**TG 18:0_18:0_20:0**

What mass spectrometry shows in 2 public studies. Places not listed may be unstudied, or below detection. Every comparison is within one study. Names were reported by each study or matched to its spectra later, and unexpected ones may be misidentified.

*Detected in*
white adipose tissue (Homo sapiens) — 1 study
liver (Mus musculus) — 1 study
brain (Mus musculus) — 1 study